## Bifunctional methylenetetrahydrofolate dehydrogenase/cyclohydrolase, mitochondrial (MTHFD2) in Gallus gallus

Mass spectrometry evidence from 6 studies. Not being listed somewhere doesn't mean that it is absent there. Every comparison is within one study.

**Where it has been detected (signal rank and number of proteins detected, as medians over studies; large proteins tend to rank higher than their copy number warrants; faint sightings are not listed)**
* DT40 cells [#1000 of 5100 (2 studies, 650 to 1400)]
* embryonic fibroblasts [#770 of 2300 (1 study)]
* midbrain [#1800 of 5800 (1 study)]
* DF-1 cells (Gallus gallus with Infectious bursal disease virus) [#1500 of 2900 (1 study)]
* DF-1 cells [#1500 of 2800 (1 study)]
* chondrogenic micromass culture [#2500 of 5900 (1 study)]

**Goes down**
* day 6 vs day 1 of chondrogenic culture, in chondrogenic micromass cultures from chicken embryonic limb bud chondroprogenitor cells: 2.1x (n=3)